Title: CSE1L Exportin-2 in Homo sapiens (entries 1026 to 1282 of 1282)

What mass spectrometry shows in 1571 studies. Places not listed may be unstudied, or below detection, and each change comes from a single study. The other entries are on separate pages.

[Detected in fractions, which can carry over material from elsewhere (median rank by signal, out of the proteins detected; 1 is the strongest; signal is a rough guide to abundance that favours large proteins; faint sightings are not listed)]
• EBV B lymphoblastoid cells, cell surface [rank 410 of 2700 (1 study)]
• THP-1 cells, culture medium [rank 350 of 2000 (1 study)]
• foreskin fibroblasts, cytoplasm [rank 610 of 5900 (1 study)]
• fibroblasts, culture medium [rank 290 of 1300 (1 study)]
• HEK293F cells, nucleus [rank 570 of 5100 (1 study)]
• RS4;11 cells, cell surface [rank 410 of 2600 (1 study)]
• HaCaT cells, cell surface [rank 270 of 1100 (1 study)]
• MOLM-14 cells, extracellular vesicles [rank 430 of 2800 (1 study)]
• PANC-1 cells, culture medium [rank 380 of 2200 (2 studies, 320 to 450)]
• Jurkat cells, nucleus [rank 360 of 1900 (1 study)]
• PANC-1 cells, extracellular vesicles [rank 410 of 2500 (1 study)]
• MDS-L cells, nucleus [rank 400 of 2400 (1 study)]
• spinal cord, synaptoneurosomes [rank 610 of 5500 (1 study)]
• HFFF-TERT fibroblasts, cell surface [rank 360 of 1900 (2 studies, 330 to 380)]
• REH cells, cell surface [rank 400 of 2300 (1 study)]
• H2228 cells, culture medium [rank 300 of 1300 (1 study)]
• NCCIT cells, membranes [rank 480 of 3400 (1 study)]
• MIA PaCa-2 cells, soluble fraction [rank 370 of 2000 (1 study)]
• angular gyrus, sarkosyl-insoluble fraction [rank 730 of 7500 (1 study)]
• ARH-77 cells, cell surface [rank 420 of 2500 (1 study)]
• Huh7 cells, polysomes [rank 280 of 1100 (1 study)]
• angular gyrus, Sarkosyl-soluble fraction [rank 540 of 4000 (1 study)]
• amniotic fluid, extracellular vesicles [rank 380 of 1900 (1 study)]
• breast fibroblasts, extracellular vesicles [rank 380 of 1900 (1 study)]
• MDA-MB-231 cells, membranes [rank 580 of 4300 (1 study)]
• cerebral cortex, microvessels [rank 700 of 6100 (1 study)]
• BxPC-3 cells, extracellular vesicles [rank 540 of 3600 (2 studies, 130 to 950)]
• AGS cells, extracellular vesicles [rank 340 of 1400 (1 study)]
• trophectoderm stem cells, cell surface [rank 290 of 1000 (1 study)]
• HEK293 cells, mitochondria [rank 550 of 3400 (3 studies, 450 to 1300)]
• 16HBE14o- cells, microvesicles (Homo sapiens with Mycobacteroides abscessus) [rank 640 of 4500 (1 study)]
• SK-BR-3 cells, membranes [rank 480 of 2500 (1 study)]
• HD-MB03 cells, nucleus [rank 450 of 2200 (1 study)]
• breast cancer cell lines, culture medium [rank 370 of 1500 (1 study)]
• NB-EBC1 cells, plasma membrane [rank 700 of 5000 (1 study)]
• LS1034 cells, culture medium [rank 760 of 5700 (1 study)]
• L363 cells, cell surface [rank 550 of 3000 (1 study)]
• PC-3 cells, membranes [rank 700 of 4600 (1 study)]
• engineered vascular tissue, soluble extract [rank 940 of 8100 (1 study)]
• U2OS cells, mitochondria-enriched membranes [rank 650 of 3900 (1 study)]
• iPSC-derived astrocytes, culture medium [rank 590 of 3100 (1 study)]
• iPSC-derived astrocytes, extracellular vesicles (Homo sapiens with JC polyomavirus) [rank 650 of 3600 (1 study)]
• BEAS-2B cells, nucleus [rank 640 of 3600 (1 study)]
• HEK293T cells, extracellular vesicles [rank 530 of 2300 (4 studies, 480 to 590)]
• HEK293F cells, sucrose cushion pellet [rank 490 of 2000 (1 study)]
• IMR-90 cells, soluble fraction [rank 920 of 7100 (1 study)]
• Kelly cells, plasma membrane [rank 640 of 3400 (1 study)]
• N/TERT keratinocytes, cell surface [rank 580 of 2800 (1 study)]
• SW480 cells, culture medium [rank 680 of 3700 (2 studies, 87 to 1300)]
• iPSC-derived astrocytes, extracellular vesicles [rank 680 of 3600 (1 study)]
• virions (Human betaherpesvirus 5 with Homo sapiens) [rank 480 of 1800 (1 study)]
• KE-37 cells, centrosomes [rank 630 of 3000 (1 study)]
• HEK293 cells, exported nanoparticle-condensate complexes [rank 580 of 2500 (1 study)]
• pancreatic stellate cells, culture medium [rank 530 of 2100 (1 study)]
• RPE1 cells, DNA-protein cross-links [rank 550 of 2200 (1 study)]
• SEM cells, cell surface [rank 570 of 2400 (1 study)]
• fibroblasts, organelles (Homo sapiens with Murine respirovirus) [rank 960 of 6700 (1 study)]
• TOM-1 cells, cell surface [rank 560 of 2300 (1 study)]
• fetal cortex cerebroids, soluble ECM fraction [rank 640 of 2800 (1 study)]
• fetal cortex cerebroids, cellular CHAPS-soluble fraction [rank 630 of 2700 (1 study)]
• pancreatic ductal adenocarcinoma cells, secretome [rank 680 of 3100 (1 study)]
• fibroblasts, nucleus [rank 1000 of 6600 (1 study)]
• SH-SY5Y cells, mitochondria [rank 690 of 3000 (1 study)]
• SUP-B15 cells, cell surface [rank 620 of 2300 (1 study)]
• fibroblasts, organelles [rank 1100 of 6700 (1 study)]
• HCT116 cells, mitochondria [rank 740 of 2700 (1 study)]
• fibroblasts, nucleus (Homo sapiens with Murine respirovirus) [rank 1200 of 6600 (1 study)]
• neuroblastoma xenograft, plasma membrane [rank 950 of 4300 (1 study)]
• brain, sarkosyl-insoluble fraction [rank 730 of 2500 (1 study)]
• colorectal cancer organoids, culture medium [rank 910 of 3700 (1 study)]
• SK-N-AS cells, plasma membrane [rank 1000 of 4400 (1 study)]
• pancreatic cancer cell lines, cell surface [rank 930 of 3600 (1 study)]
• engineered vascular tissue, ECM-enriched extract (guanidine) [rank 1400 of 7800 (1 study)]
• HEK293 cells, Sarkosyl-soluble fraction [rank 960 of 3300 (1 study)]
• NBL-S cells, plasma membrane [rank 1200 of 4800 (1 study)]
• RPE1 cells, chromatin [rank 1100 of 4600 (1 study)]
• glioblastoma cells, mitochondria-associated membranes [rank 1500 of 7500 (1 study)]
• ASC52telo cells, extracellular vesicles [rank 1100 of 3700 (1 study)]
• NLF cells, plasma membrane [rank 1200 of 4300 (1 study)]
• retina, RIPA buffer extract [rank 1300 of 4600 (1 study)]
• A549 cells, late endosomes (Homo sapiens with Influenza A virus) [rank 2000 of 7200 (1 study)]

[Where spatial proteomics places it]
• cytosol [U2OS cells, NCI-H1975 cells, HEK293 cells, SGBS adipocytes, SGBS preadipocytes, THP-1 cells, iPSC-CMs, CFBE41o- cells, A549 cells]

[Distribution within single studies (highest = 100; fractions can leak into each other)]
• PC-3 cells 100, RERF-LC-KJ cells 44, ABC-1 cells 23
• HCC2157 cells 100, MDA-MB-231 cells 65, BT-549 cells 59, HCC1599 cells 59, down to SUM185PE cells 48
• Kupffer cells 100, liver sinusoidal endothelial cells 20, hepatocytes 19, hepatic stellate cells 9
• embryonic stem cells 100, embryoid bodies 85, foreskin fibroblasts 57
• KOPN-8 cells cell surface 100, EBV B lymphoblastoid cells cell surface 71, REH cells cell surface 71, BEL-1 cells cell surface 63, down to SUP-B15 cells cell surface 35
• COR-L24 cells 100, KYSE-270 cells 54, SU.86.86 cells 48, TT cells 42
• Hs 766T cells 100, PL45 cells 77, MIA PaCa-2 cells 71, AsPC-1 cells 42
• 2102Ep cells 100, embryonic stem cells 77, foreskin fibroblasts 33
• HFE cells 100, MKN cells 56, NUGC cells 35
• induced pluripotent stem cells 100, HUVEC 48, iPSC-derived endothelial cells 34
• BLM cells 100, NCI-H1975 cells 75, MCF7 cells 67, NCI-H2030 cells 65, down to Jurkat cells 38
• SW1990 cells 100, Panc 10.05 cells 72, MIA PaCa-2 cells 53, PANC-1 cells 43, down to AsPC-1 cells 37
• PH5CM-LTb1 cells 100, PH5CH-LTm cells 97, HLF cells 79, PH5CH cells 78, down to Hep3B cells 47
• GIN31 cells 100, GIN8 cells 87, GIN28 cells 65, astrocytes 43
• PANC-1 cells 100, PANC-1 and stellate cell co-culture 94, pancreatic stellate cells 11
• NIH:OVCAR-3 cells 100, KURAMOCHI cells 74, OVSAHO cells 69, JHOC-5 cells 58, down to CaOV3 cells 26
• bone marrow reticulocytes 100, reticulocytes 81, red blood cells 40
• fractions of neural stem cells: cytosol 100, whole 89, nucleus 17
• fractions of HEK293T cells: whole 100, microsomes 60, REEP5-positive ER membrane vesicles 27
• fractions of HEK293T cells: whole 100, microsomes 53, SEC61b-positive ER membrane vesicles 32

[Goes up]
• PeS-9 (4 µM, 48 h) vs DMSO vehicle — human 22Rv1 prostate cancer cells — 1.6-fold (n=3)
• EBV infection (4 days) vs uninfected — primary B cells isolated from human peripheral blood and cultured — 1.9-fold (n=3)
• EBV infection (7 days) vs uninfected — primary B cells isolated from human peripheral blood and cultured — 1.8-fold (n=3)
• EBV infection (14 days) vs uninfected — primary B cells isolated from human peripheral blood and cultured — 1.5-fold (n=3)
• EBV infection (28 days) vs uninfected — primary B cells isolated from human peripheral blood and cultured — 1.6-fold (n=3)
• triple-negative breast tumor vs matched adjacent non-tumor tissue — surgically resected breast tissue from patients with triple-negative breast cancer — 1.9-fold (n=9)
• BT-549 triple-negative breast cancer cells vs non-tumorigenic MCF-10A cells — human BT-549 breast cancer cells vs human MCF-10A breast epithelial cells — 1.7-fold (n=9)
• SARS-CoV-2 infection (24 h) vs mock — human Calu-3 cells — 1.8-fold (n=3)
• colon tumour vs non-tumour mucosa — extracellular vesicles isolated from the interstitium of human colon tissue — 2.2-fold (n=10)
• colorectal cancer tumor vs adjacent normal tissue — colon tissue from colorectal cancer patients — 1.6-fold (n=45)
• colorectal adenocarcinoma vs matched benign colonic mucosa — colorectal adenocarcinoma tissue of colorectal cancer patients vs colonic mucosa of colorectal cancer patients — 1.5-fold (n=15)
• heat shock vs control — crude chromatin fraction of human HEK293 cells — 2.8-fold (n=3)
• heat shock followed by recovery vs control — crude chromatin fraction of human HEK293 cells — 2.4-fold (n=3)
• MG132 vs DMSO in cysteine-free medium — human HEK293T cells — 3-fold (n=4)
• MLN4924 vs DMSO in cysteine-free medium — human HEK293T cells — 1.7-fold (n=4)
• HNF4A DNA-binding domain deletion vs wild type, at day 16 — immature hepatocytes (day 16 of differentiation) derived from human embryonic stem cells — 1.6-fold (n=4)
• iPSC 201B7 vs parental dermal fibroblasts — human induced pluripotent stem cells 201B7 vs human dermal fibroblasts HDF1388 in culture — 3.1-fold (n=3)
• JC polyomavirus infection (day 14) vs mock infection — small extracellular vesicles from the supernatant of human iPSC-derived astrocytes — 1.6-fold (n=4)
• JC polyomavirus infection (day 21) vs mock infection — small extracellular vesicles from the supernatant of human iPSC-derived astrocytes — 1.9-fold (n=4)
• JC polyomavirus infection (day 28) vs mock infection — small extracellular vesicles from the supernatant of human iPSC-derived astrocytes — 1.9-fold (n=4)
• chronic BRAF-inhibitor resistant vs parental, both DMSO-treated — human K029A melanoma cells — 1.4-fold (n=3)
• imatinib-resistant ImR vs parental K562, both drug-free — human K562 chronic myeloid leukemia cells and their imatinib-resistant derivative ImR — 1.4-fold (n=4)
• hepatocellular carcinoma vs intrahepatic cholangiocarcinoma on normal liver — fresh-frozen tumour tissue from patients with liver or bile duct cancers — 3.7-fold (n=6)
• lymphocyte-rich hepatocellular carcinoma vs adjacent normal tissue — formalin-fixed paraffin-embedded liver tissue from patients with hepatocellular carcinoma — 1.7-fold (n=13)
• squamous cell carcinoma vs adenocarcinoma — early-stage non-small cell lung cancer tumours — 1.3-fold (n=32)
• large cell neuroendocrine carcinoma vs adenocarcinoma — early-stage non-small cell lung cancer tumours — 1.5-fold (n=10)
• MDA-MB-231 triple-negative breast cancer cells vs non-tumorigenic MCF-10A cells — human MDA-MB-231 breast cancer cells vs human MCF-10A breast epithelial cells — 1.7-fold (n=9)
• LPS (100 ng/ml, 4 h) vs unstimulated — CD14+ monocytes purified from human peripheral blood and cultured 4 h in RPMI with 5% FCS — 18-fold (n=5)
• 48 h after enzymatic dissociation vs undissociated monolayer — human induced pluripotent stem cell-derived retinal pigment epithelium monolayers — 1.9-fold (n=3)
• enlarged cells vs contact-inhibited cells, both in palbociclib for 6 days — human RPE1 cells arrested in G1 with palbociclib — 1.4-fold (n=3)
• 7 days after wounding vs 1 day after wounding — full-thickness skin biopsies from leg wounds of healthy older adults — 1.4-fold (n=14)
• PRDX6 knockout vs wild type — human SNU475 hepatocarcinoma cells — 1.7-fold (n=4)
• periprosthetic joint infection vs non-infectious arthroplasty failure — sonicate fluid from arthroplasty components removed at revision surgery from people — 1.9-fold (n=24)

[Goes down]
• 6 Gy irradiation (48 h) vs untreated, in PBRM1 knockout cells — human 1BR3-hTERT immortalized fibroblasts — 1.4-fold (n=2)
• vemurafenib (24 h) vs untreated — human A375 melanoma cells — 1.6-fold (n=3)
• COVID-19 patients vs healthy controls — high-abundance-protein-depleted serum from adult humans — 1.5-fold (n=7)
• c9+FTLD-TDP vs healthy control — brain tissue from human donors — 2-fold (n=10)
• STM METTL3 inhibitor vs DMSO — cultured human cells — 1.4-fold (n=4)
• 60 days of differentiation vs undifferentiated stem cells — human neocortex-derived neuroepithelial stem cell cultures — 1.6-fold (n=3)
• 120 days of differentiation vs undifferentiated stem cells — human neocortex-derived neuroepithelial stem cell cultures — 2.9-fold (n=2)
• 3D bioreactor vs 2D plate culture, supermeres — conditioned medium of human DiFi colorectal cancer cells — 4.2-fold (n=3)
• embryoid body differentiation vs undifferentiated stem cells — embryoid bodies differentiated from human HS980 embryonic stem cells vs human HS980 embryonic stem cells — 1.3-fold (n=3)
• 10 uM niclosamide vs DMSO — human foreskin fibroblasts (HFF) — 2.1-fold (n=3, technical repeats)
• Alzheimer's disease (Braak 4-6) vs non-demented controls (Braak 0-3) — frontal cortex tissue homogenates from human donors — 1.8-fold (n=30)
• cerebral amyloid angiopathy vs non-demented controls (Braak 0-3) — frontal cortex tissue homogenates from human donors — 1.8-fold (n=5)
• YRDC knockdown vs control knockdown, both in high threonine medium — human GSC456 glioblastoma stem cells — 1.3-fold (n=4)
• day 12 of hepatogenic differentiation vs day 0 undifferentiated — human induced pluripotent stem cells undergoing hepatogenic differentiation — 2.6-fold (n=4)
• day 12 of HC3X differentiation vs day 0 undifferentiated — human induced pluripotent stem cells undergoing hepatogenic differentiation — 3.5-fold (n=4)
• day 20 of HC3X differentiation vs day 0 undifferentiated — human induced pluripotent stem cells undergoing hepatogenic differentiation — 3.6-fold (n=4)
• MG132 (from 2 h after infection) vs no MG132, in vaccinia virus infection at 12 h — human HFFF-TERT fibroblasts — 1.4-fold (n=3)
• ionizing radiation-induced senescence vs proliferating cells — human hTERT RPE-1 retinal pigment epithelial cells — 2.4-fold (n=4)
• Inflachromene (5 days) vs untreated — proliferative early-passage human IMR90 lung fibroblasts — 1.7-fold (n=3)
• induced hepatocytes vs iPSCs, both control — induced hepatocytes differentiated from human iPSCs in culture vs human induced pluripotent stem cells — 2.7-fold (n=5)
• Ngn2-induced neurons (18 days) vs hiPSCs — human hiPSC-derived Ngn2-induced neurons vs human hiPSCs — 2.1-fold (n=2)
• day 8 vs day 0 of neuronal differentiation — H9 human embryonic stem cells differentiating into induced neurons by NGN2 induction — 1.8-fold (n=2)
• day 10 vs day 0 of neuronal differentiation — H9 human embryonic stem cells differentiating into induced neurons by NGN2 induction — 1.8-fold (n=2)
• day 12 vs day 0 of neuronal differentiation — H9 human embryonic stem cells differentiating into induced neurons by NGN2 induction — 1.7-fold (n=2)
• 9 days of differentiation vs undifferentiated iPSCs — human iPSC-derived NGN2-induced glial-free excitatory neurons (igNeurons) differentiated from iPSCs — 3.2-fold (n=3)
• day 40 neurons vs undifferentiated iPSCs — human iPSC-derived NGN2-induced glial-free excitatory neurons (igNeurons) differentiated from iPSCs — 4.7-fold (n=3)
• day 7 of neuronal induction vs undifferentiated iPSCs — human iPSC-derived cells carrying doxycycline-inducible NGN2, cultured feeder-free — 2.1-fold (n=3)
• day 14 of neuronal induction vs undifferentiated iPSCs — human iPSC-derived cells carrying doxycycline-inducible NGN2, cultured feeder-free — 2.3-fold (n=3)
• day 60 vs day 5 of maturation, wild type — human iPSC-derived cardiomyocytes — 2.2-fold (n=3)
• day 60 vs day 5 of maturation, cTnC D65A mutant — human iPSC-derived cardiomyocytes — 2.1-fold (n=3)
• iPSC-derived endothelial cells (day 21) vs undifferentiated iPSCs — human iPSC-derived endothelial cells vs human induced pluripotent stem cells — 2.9-fold (n=3)
• day 17 of differentiation vs day 0 — human induced pluripotent stem cells differentiated into keratinocytes in culture — 2.3-fold (n=5)
• day 7 of neuronal differentiation vs undifferentiated iPSCs — human KOLF2.1J iPSCs differentiated into neurons in culture — 2.6-fold (n=5)
• day 10 of neuronal differentiation vs undifferentiated iPSCs — human KOLF2.1J iPSCs differentiated into neurons in culture — 2.7-fold (n=5)
• day 14 of neuronal differentiation vs undifferentiated iPSCs — human KOLF2.1J iPSCs differentiated into neurons in culture — 2.9-fold (n=5)
• day 21 of neuronal differentiation vs undifferentiated iPSCs — human KOLF2.1J iPSCs differentiated into neurons in culture — 3.2-fold (n=5)
• day 28 of neuronal differentiation vs undifferentiated iPSCs — human KOLF2.1J iPSCs differentiated into neurons in culture — 3.1-fold (n=5)
• day 5 vs day 0 of doxycycline-induced NGN3 differentiation — human NGN3-inducible iPSC-derived neurons (NGN3m line) differentiated in culture — 1.8-fold (n=3)
• day 5 vs day 3 of doxycycline-induced NGN3 differentiation — human NGN3-inducible iPSC-derived neurons (NGN3m line) differentiated in culture — 2-fold (n=3)
• day 4 of differentiation vs day 0 iPSCs — human Ff-I01 iPSCs differentiated into hepatocyte-like cells in 2D culture — 1.6-fold (n=2)
• day 7 of differentiation vs day 0 iPSCs — human Ff-I01 iPSCs differentiated into hepatocyte-like cells in 2D culture — 3.6-fold (n=3)
• day 9 of differentiation vs day 0 iPSCs — human Ff-I01 iPSCs differentiated into hepatocyte-like cells in 2D culture — 2.8-fold (n=3)
• day 11 of differentiation vs day 0 iPSCs — human Ff-I01 iPSCs differentiated into hepatocyte-like cells in 2D culture — 3.8-fold (n=3); this study has 3 more such comparisons
• differentiation day 3 (72 h) vs proliferating myoblasts (day -1) — immortalized human KM155C25 skeletal muscle satellite cells — 1.5-fold (n=3)
• differentiation day 4 (96 h) vs proliferating myoblasts (day -1) — immortalized human KM155C25 skeletal muscle satellite cells — 1.6-fold (n=3)
• 10 nM R1881 vs ethanol vehicle — human LNCaP cells grown in charcoal-stripped serum medium — 1.8-fold (n=3)
• day 15 of differentiation vs day 0, wild type — human LUHMES cells differentiated towards neurons in culture — 2.1-fold (n=3)
• fibrotic uninvolved airways vs non-fibrotic control airways — airway cells laser-microdissected from human lung tissue sections — 2.3-fold (n=6)
• fibrotic honeycomb airways vs non-fibrotic control airways — airway cells laser-microdissected from human lung tissue sections — 2.8-fold (n=6)
• palbociclib (7 days) vs DMSO, in serum-containing medium — human MDA-MB-231 breast cancer cells — 2-fold (n=2)
• palbociclib (7 days) vs DMSO, serum-free medium for the last 24 h — human MDA-MB-231 breast cancer cells — 1.6-fold (n=3)
• doxycycline-induced EWSR1-FLI1 knockdown vs untreated — human MHH-ES-1 Ewing sarcoma cells with doxycycline-inducible EWSR1-FLI1 shRNA — 1.6-fold (n=3)
• differentiation time point 10 vs time point 1 — human iPSC-derived patterned motor neurons — 2.5-fold (n=2)
• IGF1 supplementation vs none, day 5 of differentiation — primary human myotubes differentiated in culture from skeletal muscle myoblasts in serum-free medium — 1.6-fold (n=4)
• IGF1 supplementation vs none, day 7 of differentiation — primary human myotubes differentiated in culture from skeletal muscle myoblasts in serum-free medium — 1.7-fold (n=4)
• IGF1 supplementation vs none, day 8 of differentiation — primary human myotubes differentiated in culture from skeletal muscle myoblasts in serum-free medium — 1.7-fold (n=4)
• IGF1 supplementation vs none, day 9 of differentiation — primary human myotubes differentiated in culture from skeletal muscle myoblasts in serum-free medium — 1.6-fold (n=4); this study has 2 more such comparisons
• neural progenitor cells vs pluripotent stem cells — neural progenitor cells differentiated from human induced pluripotent stem cells vs human induced pluripotent stem cells — 2-fold (n=6)
• 500 nM brequinar (7 days) vs DMSO — human PaTu-8902 pancreatic cancer cells — 1.5-fold (n=3)
• 5 uM brequinar (7 days) vs DMSO — human PaTu-8902 pancreatic cancer cells — 1.3-fold (n=3)
• ZNF217 knockout vs wild type — human RC-K8 lymphoma cell clones — 1.5-fold (n=4)
• erythrocytes vs circulating reticulocytes — human erythrocytes isolated from peripheral blood vs human circulating reticulocytes isolated from peripheral blood — 1.8-fold (n=4)
• day 3 vs day 0 of neuronal induction, 2D culture — human ReNcell neural stem cells differentiated into neurons — 1.5-fold (n=2)
• day 8 vs day 0 of neuronal induction, 2D culture — human ReNcell neural stem cells differentiated into neurons — 1.9-fold (n=2)
• day 18 vs day 0 of neuronal induction, 2D culture — human ReNcell neural stem cells differentiated into neurons — 2-fold (n=2)
• day 8 vs day 0 of neuronal induction, 3D culture — human ReNcell neural stem cells differentiated into neurons — 1.4-fold (n=2)
• day 18 vs day 0 of neuronal induction, 3D culture — human ReNcell neural stem cells differentiated into neurons — 1.3-fold (n=2)
• ST8Sia2 siRNA silencing vs transfection reagent alone, both infected with T. cruzi — human SH-SY5Y neuroblastoma cells infected with Trypanosoma cruzi — 2-fold (n=3)
• retinoic acid in 10% FBS for 6 days vs undifferentiated — human SH-SY5Y neuroblastoma cells — 1.6-fold (n=3)
• retinoic acid then retinoic acid plus TPA in 10% FBS for 6 days vs undifferentiated — human SH-SY5Y neuroblastoma cells — 1.6-fold (n=3)
• differentiation for 10 days vs undifferentiated, wild type — human SH-SY5Y neuroblastoma cells — 2.1-fold (n=3)
• oxaliplatin vs untreated, both with OGT knockdown — human SW620 colorectal cancer cells — 1.7-fold (n=3)
• SW620 vs SW480 cells — human SW620 colorectal adenocarcinoma cells vs human SW480 colorectal adenocarcinoma cells — 1.3-fold (n=3)
• Sertoli cell only syndrome vs obstructive azoospermia with normal spermatogenesis — formalin-fixed paraffin-embedded testis biopsies from men with azoospermia — 2-fold (n=9)
• Sertoli cell only syndrome vs hypospermatogenesis — formalin-fixed paraffin-embedded testis biopsies from men with azoospermia — 1.6-fold (n=9)
• TNF plus cycloheximide (24 h) vs before treatment — culture supernatant of human THP-1 cells — 2.3-fold (n=4)
• PMA-differentiated M0 macrophages vs undifferentiated THP-1 monocytes — PMA-differentiated human THP-1 macrophages vs human THP-1 cells — 2.2-fold (n=3)
• squamous cell carcinoma vs basal cell carcinoma — tumour interstitial fluid from human skin tumour biopsies — 2.6-fold (n=7)
• U266 EVs vs MM.1s EVs — extracellular vesicles from human U266 multiple myeloma cells vs extracellular vesicles from human MM.1s multiple myeloma cells — 1.8-fold (n=3)

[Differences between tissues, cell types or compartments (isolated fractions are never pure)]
• embryonal carcinoma cells vs foreskin fibroblasts — Homo sapiens — 3-fold higher (n=3)
• density fraction 4 (endo-lysosomal-enriched EVs) vs fraction 1 (plasma membrane-enriched EVs) — extracellular vesicles isolated by density gradient from postmortem brain tissue of individuals with Alzheimer's disease — 2.2-fold higher (n=8)
• density fraction 8 vs fraction 1 — extracellular vesicles isolated by density gradient from postmortem brain tissue of individuals with Alzheimer's disease — 3-fold higher (n=5)
• immune-enriched vs tumor-enriched cellular neighborhood — archival FFPE triple-negative breast cancer tissue, laser-microdissected cellular neighborhoods — 2-fold lower (n=4)
• cancer-associated fibroblasts vs cancer cell lines — Homo sapiens — 2.1-fold lower (n=3)
• P1 subpopulation vs unfractionated bulk sEVs — Homo sapiens cardiac progenitor cells extracellular vesicles — 2.4-fold lower (n=4)
• nucleus vs cytosol, resting cells — Homo sapiens CD4+ T cells — 4.8-fold lower (n=3)
• membrane/organelle fraction vs cytosol, resting cells — Homo sapiens CD4+ T cells — 4.1-fold lower (n=3)
• supermeres vs extracellular vesicle pellet, 3D culture — conditioned medium of human DiFi colorectal cancer cells — 6.8-fold lower (n=3)
• embryonic stem cells vs foreskin fibroblasts — Homo sapiens — 2.3-fold higher (n=3)
• fibroblasts vs embryonic stem cells — Homo sapiens — 2.3-fold lower (n=3)
• fibroblasts vs iPSCs — Homo sapiens — 1.5-fold lower (n=3)
• foreskin fibroblasts vs H9 embryonic stem cells — Homo sapiens — 1.7-fold lower (n=3)
• foreskin fibroblasts vs HS980 embryonic stem cells — Homo sapiens — 1.7-fold lower (n=3)
• nuclear vs cytoplasmic fraction, mock-infected — Homo sapiens foreskin fibroblasts — 4.2-fold lower (n=3)
• nuclear fraction vs cytoplasmic fraction — Homo sapiens HEK293F cells — 1.7-fold lower (n=4)
• microsomes vs cell lysate — human HEK293T cells expressing cleavable epitope-tagged REEP5 — 1.7-fold lower (n=3)
• microsomes vs cell lysate — human HEK293T cells expressing cleavable epitope-tagged SEC61b — 2-fold lower (n=3)
• HepG2 cells vs PH5CH hepatocytes — Homo sapiens — 1.6-fold lower (n=3)
• HUVECs vs iPSCs — Homo sapiens — 2.1-fold lower (n=3)
• KURAMOCHI vs CAOV3 cells — Homo sapiens — 2.8-fold higher (n=6)
• nucleus vs whole cell input — human neural stem cells — 4.1-fold lower (n=4)
• nucleus vs cytosol — human neural stem cells — 5-fold lower (n=4)
• hSYN1::dTomato+ neurons vs SOX2::EGFP+ progenitors at day 40 — Homo sapiens — 1.3-fold lower (n=3)
• stroma vs tumor epithelium — Homo sapiens — 2.2-fold lower (n=15)
• PC3 vs 22RV1 cells, both vehicle controls in full medium — Homo sapiens — 3.1-fold higher (n=2)
• RKO cells vs iPSCs — Homo sapiens — 1.3-fold lower (n=3)
• small extracellular vesicles vs cell lysate — human SW480 colorectal cancer cells — 2.4-fold lower (n=3)
• large extracellular vesicles vs cell lysate — human SW480 colorectal cancer cells — 1.8-fold lower (n=3)
• small extracellular vesicles vs cell lysate — human SW620 colorectal cancer cells — 3.8-fold lower (n=3)
• large extracellular vesicles vs cell lysate — human SW620 colorectal cancer cells — 2.8-fold lower (n=3)
• small membrane-bound remnants vs cell lysate — human SW620 colorectal cancer cells — 1.5-fold lower (n=3)
• extracellular vesicles vs whole cell lysate — Homo sapiens trophectoderm stem cells — 1.7-fold lower (n=6)
• white matter vs cortex in control brain — laser-microdissected formalin-fixed post-mortem human brain tissue — 1.7-fold higher (n=3)

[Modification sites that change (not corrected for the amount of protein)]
• K607 acetylation (P55060): HDAC3 knockout with catalytically inactive HDAC3 vs wild type — human HAP1 cells — 1.4-fold lower (n=3)
• K726 acetylation (P55060): HDAC3 knockout with catalytically inactive HDAC3 vs wild type — human HAP1 cells — 1.6-fold lower (n=3)
• K83 acetylation (P55060): HDAC3 knockout with catalytically inactive HDAC3 vs wild type — human HAP1 cells — 1.7-fold lower (n=3)
• K832 acetylation (P55060): HDAC3 knockout with catalytically inactive HDAC3 vs wild type — human HAP1 cells — 1.3-fold lower (n=3)
• K839 acetylation (P55060): HDAC3 knockout with catalytically inactive HDAC3 vs wild type — human HAP1 cells — 1.5-fold lower (n=3)
• K840 acetylation (P55060): HDAC3 knockout with catalytically inactive HDAC3 vs wild type — human HAP1 cells — 1.3-fold lower (n=3)
• S377 phosphorylation (P55060): DYRK1A(WT)-SFB overexpression vs parental — human RPE-1 retinal pigment epithelial cells — 1.8-fold lower (n=4)
• S834 phosphorylation (P55060): 10% serum (10 min) vs untreated — human ML-1 cells — 5.3-fold higher (n=4)
• S931 phosphorylation (P55060): DYRK1B-SFB overexpression (doxycycline, 36 h) vs DYRK1B control line — human RPE1 epithelial cells — 1.4-fold lower (n=2)